Thioredoxin domain-containing protein 2 (TXNDC2), Homo sapiens

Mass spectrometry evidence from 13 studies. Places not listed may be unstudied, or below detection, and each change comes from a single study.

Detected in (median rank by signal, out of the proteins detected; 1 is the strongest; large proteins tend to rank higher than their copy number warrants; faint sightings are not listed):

testis | #1100 of 5700 (1 study)
sperm | #1100 of 3300 (8 studies, middle half 680 to 1500)
iPSC-derived cardiomyocytes | #3600 of 6000 (1 study)
HUVEC | #3800 of 6500 (1 study)
Huh7 cells | #4600 of 7400 (1 study)

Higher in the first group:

human K562 chronic myeloid leukemia cells and their imatinib-resistant derivative ImR; imatinib-resistant ImR vs parental K562, both drug-free: 1.5× (n=4)